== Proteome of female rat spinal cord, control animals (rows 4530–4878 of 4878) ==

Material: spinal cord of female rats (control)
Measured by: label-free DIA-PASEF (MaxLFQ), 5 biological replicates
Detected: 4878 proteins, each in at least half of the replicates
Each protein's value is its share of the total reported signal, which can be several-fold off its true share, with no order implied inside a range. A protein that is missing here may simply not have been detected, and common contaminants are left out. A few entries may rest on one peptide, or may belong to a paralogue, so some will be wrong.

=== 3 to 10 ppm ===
gene	protein name
Abcc12/Abcc5	ATP-binding cassette sub-family C member 12
Abcc9	ATP-binding cassette sub-family C member 9
Adam15	Disintegrin and metalloproteinase domain-containing protein 15
Adgre1	Adhesion G protein-coupled receptor E2
Adra1b	Alpha-1B adrenergic receptor
Afap1l1	Actin filament-associated protein 1-like 1
Afm	Afamin
Akap11	A-kinase anchor protein 11
Alas1	5-aminolevulinate synthase, non-specific, mitochondrial
Alg14	UDP-N-acetylglucosamine transferase subunit ALG14
Amotl2	Angiomotin-like protein 2
Angel1	Protein angel homolog 1
Apba3	Amyloid-beta A4 precursor protein-binding family A member 3
Apbb3	Amyloid-beta A4 precursor protein-binding family B member 3
Atxn1	Ataxin-1
Blnk	B-cell linker protein
Blzf1	Golgin-45
Bud13	BUD13 homolog
Calcb	Calcitonin gene-related peptide 2
Caly	Neuron-specific vesicular protein calcyon
Camk2n1	Calcium/calmodulin-dependent protein kinase II inhibitor 1
Casc3	Protein CASC3
Cby1	Protein chibby homolog 1
Ccdc8	Coiled-coil domain-containing protein 8
Cdh1	Cadherin-1
Cdh7	Cadherin-7
Cdyl	Chromodomain Y-like protein
Chrm4	Muscarinic acetylcholine receptor M4
Chst1	Carbohydrate sulfotransferase 1
Chst10	Carbohydrate sulfotransferase 10
Clic5	Chloride intracellular channel protein 5
Clp1	Polyribonucleotide 5'-hydroxyl-kinase Clp1
Cmklr1	Chemerin-like receptor 1
Cndp1	Beta-Ala-His dipeptidase
Col12a1	Collagen alpha-1(XII) chain
Crhbp	Corticotropin-releasing factor-binding protein
Crls1	Cardiolipin synthase (CMP-forming)
Cx3cl1	Fractalkine
Dck	Deoxycytidine kinase
Def8	Differentially expressed in FDCP 8 homolog
Dnajc25	DnaJ homolog subfamily C member 25
Dpyd	Dihydropyrimidine dehydrogenase [NADP(+)]
Eef2k	Eukaryotic elongation factor 2 kinase
Efnb1	Ephrin-B1
Eif1ad	Probable RNA-binding protein EIF1AD
Eif2ak3	Eukaryotic translation initiation factor 2-alpha kinase 3
Elovl6	Very long chain fatty acid elongase 6
Elovl7	Very long chain fatty acid elongase 7
Emc9	ER membrane protein complex subunit 9
Fam107b	Protein FAM107B
Fam118b	Protein FAM118B
Fam221a	Protein FAM221A
Fastkd3	FAST kinase domain-containing protein 3, mitochondrial
Fbxw2	F-box/WD repeat-containing protein 2
Foxo1	Forkhead box protein O1
Gabra4	Gamma-aminobutyric acid receptor subunit alpha-4
Gabrg3	Gamma-aminobutyric acid receptor subunit gamma-3
Gal	Galanin peptides
Gc	Vitamin D-binding protein
Gdf11	Growth/differentiation factor 11
Gjc1	Gap junction gamma-1 protein
Gna15	Guanine nucleotide-binding protein subunit alpha-15
Gtf2a1	Transcription initiation factor IIA subunit 1
Gtf2h3	General transcription factor IIH subunit 3
Gxylt1	Glucoside xylosyltransferase 1
Haus8	HAUS augmin-like complex subunit 8
Hcfc2	Host cell factor 2
Hipk1	Homeodomain-interacting protein kinase 1
Hmox1	Heme oxygenase 1
Imp4	U3 small nucleolar ribonucleoprotein protein IMP4
Insig2	Insulin-induced gene 2 protein
Irs1	Insulin receptor substrate 1
Isg20l2	Interferon-stimulated 20 kDa exonuclease-like 2
Jmjd6	Bifunctional arginine demethylase and lysyl-hydroxylase JMJD6
Kcnk1	Potassium channel subfamily K member 1
Kcnn2	Small conductance calcium-activated potassium channel protein 2
Klhdc8b	Kelch domain-containing protein 8B
Lhfpl5	LHFPL tetraspan subfamily member 5 protein
Ltv1	Protein LTV1 homolog
Lurap1	Leucine rich adaptor protein 1
Mapk7	Mitogen-activated protein kinase 7
Mdc1	Mediator of DNA damage checkpoint protein 1
Med4	Mediator of RNA polymerase II transcription subunit 4
Mfsd14b	Hippocampus abundant transcript-like protein 1
Mical2	[F-actin]-monooxygenase MICAL2
Mlh1	DNA mismatch repair protein Mlh1
Mmp2	72 kDa type IV collagenase
Mt3	Metallothionein-3
Mx2/Mx3	Interferon-induced GTP-binding protein Mx2
Myadml2	Myeloid-associated differentiation marker-like protein 2
N4bp2l2	NEDD4-binding protein 2-like 2
Nat2	Arylamine N-acetyltransferase 2
Ndfip1	NEDD4 family-interacting protein 1
Nip7	60S ribosome subunit biogenesis protein NIP7 homolog
Nkap	NF-kappa-B-activating protein
Nol10	Nucleolar protein 10
Notch1/Notch3	Neurogenic locus notch homolog protein 1
Npy5r	Neuropeptide Y receptor type 5
Nradd	Death domain-containing membrane protein NRADD
Nsmce2	E3 SUMO-protein ligase NSE2
Nsrp1	Nuclear speckle splicing regulatory protein 1
Ntaq1	Protein N-terminal glutamine amidohydrolase
Ntn1	Netrin-1
Nxph1	Neurexophilin-1
Nxph4	Neurexophilin-4
Orc2	Origin recognition complex subunit 2
Otulinl	Inactive ubiquitin thioesterase OTULINL
Pabir1	P2R1A-PPP2R2A-interacting phosphatase regulator 1
Panx1	Pannexin-1
Pde3b	cGMP-inhibited 3',5'-cyclic phosphodiesterase 3B
Pde7a	High affinity 3',5'-cyclic-AMP phosphodiesterase 7A
Pdlim2	PDZ and LIM domain protein 2
Pianp	PILR alpha-associated neural protein
Plekhg5	Pleckstrin homology domain-containing family G member 5
Plod2/Plod3	Procollagen-lysine,2-oxoglutarate 5-dioxygenase 2
Pold2	DNA polymerase delta subunit 2
Polg	DNA polymerase subunit gamma-1
Poll	DNA polymerase lambda
Ppdpf	Pancreatic progenitor cell differentiation and proliferation factor
Ppp1r14c	Protein phosphatase 1 regulatory subunit 14C
Prkch	Protein kinase C eta type
Prpf18	Pre-mRNA-splicing factor 18
Ptgir	Prostacyclin receptor
Ptgis	Prostacyclin synthase
Pyroxd1	Pyridine nucleotide-disulfide oxidoreductase domain-containing protein 1
Rbp4	Retinol-binding protein 4
Rcor2	REST corepressor 2
Rffl	E3 ubiquitin-protein ligase rififylin
Ripk3	Receptor-interacting serine/threonine-protein kinase 3
Ripor2	Rho family-interacting cell polarization regulator 2
Rnd3	Rho-related GTP-binding protein RhoE
Rrp8	Ribosomal RNA-processing protein 8
Rxra/Rxrb/Rxrg	Retinoic acid receptor RXR-alpha
Rxrb	Retinoic acid receptor RXR-beta
Scoc	Short coiled-coil protein
Secisbp2	Selenocysteine insertion sequence-binding protein 2
Sfswap	Splicing factor, suppressor of white-apricot homolog
Sirt7	NAD-dependent protein deacetylase sirtuin-7
Slc16a10	Monocarboxylate transporter 10
Smn1	Survival motor neuron protein
Snip1	Smad nuclear interacting protein 1
Sox10	Transcription factor SOX-10
Spsb2	SPRY domain-containing SOCS box protein 2
Sstr1	Somatostatin receptor type 1
Syf2	Pre-mRNA-splicing factor SYF2
Tada3	Transcriptional adapter 3
Tbc1d14	TBC1 domain family member 14
Tcf12	Transcription factor 12
Tfb2m	Dimethyladenosine transferase 2, mitochondrial
Tfpt	TCF3 fusion partner homolog
Thra	Thyroid hormone receptor alpha
Tifab	TRAF-interacting protein with FHA domain-containing protein B
Timm8b	Mitochondrial import inner membrane translocase subunit Tim8 B
Tmco4	Transmembrane and coiled-coil domain-containing protein 4
Tmub2	Transmembrane and ubiquitin-like domain-containing protein 2
Tnfaip1	BTB/POZ domain-containing adapter for CUL3-mediated RhoA degradation protein 2
Tnfaip8l2	Tumor necrosis factor alpha-induced protein 8-like protein 2
Top1mt	DNA topoisomerase I, mitochondrial
Tpst2	Protein-tyrosine sulfotransferase 2
Trdmt1	tRNA (cytosine(38)-C(5))-methyltransferase
Trmt11	tRNA (guanine(10)-N(2))-methyltransferase TRMT11
Trmt61a	tRNA (adenine(58)-N(1))-methyltransferase catalytic subunit TRMT61A
Tshz3	Teashirt homolog 3
Tspan31	Tetraspanin-31
Tspan5	Tetraspanin-5
Tspoap1	Peripheral-type benzodiazepine receptor-associated protein 1
Tssc4	U5 small nuclear ribonucleoprotein TSSC4
Ttc17	Tetratricopeptide repeat protein 17
Ube2b	Ubiquitin-conjugating enzyme E2 B
Ube3d	E3 ubiquitin-protein ligase E3D
Ubiad1	UbiA prenyltransferase domain-containing protein 1
Uimc1	BRCA1-A complex subunit RAP80
Vps54	Vacuolar protein sorting-associated protein 54
Wdr89	WD repeat-containing protein 89
Whrn	Whirlin
Wscd1	Sialate:O-sulfotransferase 1

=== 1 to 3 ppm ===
gene	protein
Aass	Alpha-aminoadipic semialdehyde synthase, mitochondrial
Abcc2	ATP-binding cassette sub-family C member 2
Acd	Adrenocortical dysplasia protein homolog
Akr1c9	3-alpha-hydroxysteroid dehydrogenase
Aldh1a7	Aldehyde dehydrogenase, cytosolic 1
Alg13	UDP-N-acetylglucosamine transferase subunit ALG13
Amd1	S-adenosylmethionine decarboxylase proenzyme
Amigo2	Amphoterin-induced protein 2
Ankrd54	Ankyrin repeat domain-containing protein 54
Aox2	Aldehyde oxidase 2
Apcs	Serum amyloid P-component
Baalc	Brain and acute leukemia cytoplasmic protein
Bad	Bcl2-associated agonist of cell death
Bap1	Ubiquitin carboxyl-terminal hydrolase BAP1
Cabin1	Calcineurin-binding protein cabin-1
Capn10	Calpain-10
Cartpt	Cocaine- and amphetamine-regulated transcript protein
Ccdc82	Coiled-coil domain-containing protein 82
Ccnd3	G1/S-specific cyclin-D3
Cd276	CD276 antigen
Cdkl2	Cyclin-dependent kinase-like 2
Cep57	Centrosomal protein of 57 kDa
Cgref1	Cell growth regulator with EF hand domain protein 1
Cir1	Corepressor interacting with RBPJ 1
Clstn2	Calsyntenin-2
Cmss1	Protein CMSS1
Cntf	Ciliary neurotrophic factor
Cpeb1	Cytoplasmic polyadenylation element-binding protein 1
Cxcr4	C-X-C chemokine receptor type 4
Cyp4f4/Cyp4f5	Cytochrome P450 4F4
Cyp4v2	Cytochrome P450 4V2
Ddx59	Probable ATP-dependent RNA helicase DDX59
Dnaaf2	Protein kintoun
Dram2	DNA damage-regulated autophagy modulator protein 2
Dscam	Cell adhesion molecule DSCAM
Enpp3	Ectonucleotide pyrophosphatase/phosphodiesterase family member 3
Fam107a	Actin-associated protein FAM107A
Fam89b	Leucine repeat adapter protein 25
Fbln5	Fibulin-5
Flvcr2	Choline/ethanolamine transporter FLVCR2
Fmo5	Flavin-containing monooxygenase 5
Fut11	GDP-fucose protein O-fucosyltransferase 4
Fzd2	Frizzled-2
Ggnbp2	Gametogenetin-binding protein 2
Gjb2	Gap junction beta-2 protein
Gmeb1	Glucocorticoid modulatory element-binding protein 1
Gmeb2	Glucocorticoid modulatory element-binding protein 2
Gng7	Guanine nucleotide-binding protein G(I)/G(S)/G(O) subunit gamma-7
Gpbp1l1	Vasculin-like protein 1
Gpr149	Probable G-protein coupled receptor 149
Gpr26	G-protein coupled receptor 26
Grik4	Glutamate receptor ionotropic, kainate 4
Grin2c/Grin2d	Glutamate receptor ionotropic, NMDA 2C
Gstt1	Glutathione S-transferase theta-1
Herpud2	Homocysteine-responsive endoplasmic reticulum-resident ubiquitin-like domain member 2 protein
Hgh1	Protein HGH1 homolog
Hmgn3	High mobility group nucleosome-binding domain-containing protein 3
Iffo2	Intermediate filament family orphan 2
Ifrd1	Interferon-related developmental regulator 1
Kcnj9	G protein-activated inward rectifier potassium channel 3
Kctd1	BTB/POZ domain-containing protein KCTD1
Kctd7	BTB/POZ domain-containing protein KCTD7
Klhl12	Kelch-like protein 12
Klhl15	Kelch-like protein 15
Klhl3	Kelch-like protein 3
Krcc1	Lysine-rich coiled-coil protein 1
Lcat	Phosphatidylcholine-sterol acyltransferase
Ldaf1	Lipid droplet assembly factor 1
Lgr4	Leucine-rich repeat-containing G-protein coupled receptor 4
Lzts2	Leucine zipper putative tumor suppressor 2
Mafg	Transcription factor MafG
Marchf2	E3 ubiquitin-protein ligase MARCHF2
Mcl1	Induced myeloid leukemia cell differentiation protein Mcl-1 homolog
Mef2c	Myocyte-specific enhancer factor 2C
Mfap3l	Microfibrillar-associated protein 3-like
Mrgprx1	Mas-related G-protein coupled receptor member X1
Myo16	Unconventional myosin-XVI
Myt1l	Myelin transcription factor 1-like protein
N4bp3	Nedd4 binding protein 3
Ncor1	Nuclear receptor corepressor 1
Nfkbib	NF-kappa-B inhibitor beta
Nlk	Serine/threonine-protein kinase NLK
Nmbr	Neuromedin-B receptor
Nrg2	Pro-neuregulin-2, membrane-bound isoform
Nsmce1	Non-structural maintenance of chromosomes element 1 homolog
Ntsr2	Neurotensin receptor type 2
Odf2	Outer dense fiber protein 2
Orc3	Origin recognition complex subunit 3
Otud5	OTU domain-containing protein 5
Pacc1	Proton-activated chloride channel
Pawr	PRKC apoptosis WT1 regulator protein
Pheta1	Sesquipedalian-1
Phrf1	PHD and RING finger domain-containing protein 1
Pias3	E3 SUMO-protein ligase PIAS3
Pigx	GPI alpha-1,4-mannosyltransferase I, stabilizing subunit
Pik3ip1	Phosphoinositide-3-kinase-interacting protein 1
Pkib	cAMP-dependent protein kinase inhibitor beta
Pou2f1	POU domain, class 2, transcription factor 1
Pou3f3	POU domain, class 3, transcription factor 3
Ppp1r14b	Protein phosphatase 1 regulatory subunit 14B
Prkd2	Serine/threonine-protein kinase D2
Prr5	Proline-rich protein 5
Prr7	Proline-rich protein 7
Ptcd1	Pentatricopeptide repeat-containing protein 1, mitochondrial
Ralgds	Ral guanine nucleotide dissociation stimulator
Repin1	DNA-binding protein REPIN1
Rnf13	E3 ubiquitin-protein ligase RNF13
Rnf135	E3 ubiquitin-protein ligase RNF135
Rnf187	E3 ubiquitin-protein ligase RNF187
Rnls	Renalase
Ros1	Proto-oncogene tyrosine-protein kinase ROS
Rpl37	Large ribosomal subunit protein eL37
S1pr2	Sphingosine 1-phosphate receptor 2
Sde2	UBL fusion protein SDE2
Senp2	Sentrin-specific protease 2
Serpina3n	Serine protease inhibitor A3N
Serpina6	Corticosteroid-binding globulin
Serpind1	Heparin cofactor 2
Sh3rf1	E3 ubiquitin-protein ligase SH3RF1
Slc10a4	Sodium/bile acid cotransporter 4
Slc11a1	Natural resistance-associated macrophage protein 1
Slc16a13	Monocarboxylate transporter 13
Slc16a6	Monocarboxylate transporter 7
Slc19a1	Reduced folate transporter
Slc35b1	Solute carrier family 35 member B1
Slc36a1	Proton-coupled amino acid transporter 1
Slc38a9	Neutral amino acid transporter 9
Slc6a13	Sodium- and chloride-dependent GABA transporter 2
Slc7a3	Cationic amino acid transporter 3
Slc9a5	Sodium/hydrogen exchanger 5
Smarcal1	SWI/SNF-related matrix-associated actin-dependent regulator of chromatin subfamily A-like protein 1
Smim7	Small integral membrane protein 7
Snx20	Sorting nexin-20
Srebf1	Sterol regulatory element-binding protein 1
Ssx2ip	Afadin- and alpha-actinin-binding protein
Supt20h	Transcription factor SPT20 homolog
Syde1	Rho GTPase-activating protein SYDE1
Tcf4	Transcription factor 4
Tepsin	AP-4 complex accessory subunit Tepsin
Timp1	Metalloproteinase inhibitor 1
Timp3	Metalloproteinase inhibitor 3
Trak2	Trafficking kinesin-binding protein 2
Trnau1ap	tRNA selenocysteine 1-associated protein 1
Trpm7	Transient receptor potential cation channel subfamily M member 7
Trub2	Pseudouridylate synthase TRUB2, mitochondrial
Tspan13	Tetraspanin-13
Tut1	Speckle targeted PIP5K1A-regulated poly(A) polymerase
Txnip	Thioredoxin-interacting protein
Tyms	Thymidylate synthase
Ube2s	Ubiquitin-conjugating enzyme E2 S
Utp3	Something about silencing protein 10
Wbp1l	WW domain binding protein 1-like
Wdr83	WD repeat domain-containing protein 83
Wif1	Wnt inhibitory factor 1
Wipf3	WAS/WASL-interacting protein family member 3
Zc3h12a	Endoribonuclease ZC3H12A
Zdhhc18	Palmitoyltransferase ZDHHC18
Zeb1	Zinc finger E-box-binding homeobox 1
Znf143	Zinc finger protein 143

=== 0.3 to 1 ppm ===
gene	protein name
Cckbr	Gastrin/cholecystokinin type B receptor
Cilk1	Serine/threonine-protein kinase ICK
Cyp4a12/Cyp4a14/Cyp4a2	Cytochrome P450 4A12
Esrra	Steroid hormone receptor ERR1
Klhdc3	Kelch domain-containing protein 3
Nhlrc1	E3 ubiquitin-protein ligase NHLRC1
Prelid3b	PRELI domain containing protein 3B
Rnase4	Ribonuclease 4
Simc1	SUMO-interacting motif-containing protein 1
Slc52a3	Solute carrier family 52, riboflavin transporter, member 3
Taf9	Transcription initiation factor TFIID subunit 9
Tgfbr3	Transforming growth factor beta receptor type 3
Tmem132d	Transmembrane protein 132D
Usp42	Ubiquitin carboxyl-terminal hydrolase 42